Metabolites identified in an ethyl acetate extract of marine actinomycete strain PTE-040 from Estremadura Spur sediments

This extract comes from PTE-040, an actinomycete isolated from sediments 200 to 350 m deep in the Estremadura Spur pockmark field in the North Atlantic off Portugal. The strain was cultured for 7 days in A1 liquid medium. The whole broth was then extracted with ethyl acetate and analysed by reversed-phase LC-MS/MS in positive ion mode. Compounds were annotated by matching fragmentation spectra to libraries.

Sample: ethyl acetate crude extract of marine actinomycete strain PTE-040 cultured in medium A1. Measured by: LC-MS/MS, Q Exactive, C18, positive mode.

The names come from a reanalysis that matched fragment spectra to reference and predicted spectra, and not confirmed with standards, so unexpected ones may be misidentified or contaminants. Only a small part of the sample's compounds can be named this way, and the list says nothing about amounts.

2-(7-Hydroxy-6-methyloctyl)-2H-furan-5-one; Antimycin A; Antimycin A3; Cyclo(Trp-Pro).

Antimycin A and antimycin A3 are identified here. These Streptomyces antifungal depsipeptides inhibit respiratory complex III. The extract also contains a Streptomyces-type butenolide signalling molecule and the cyclic dipeptide cyclo(Trp-Pro).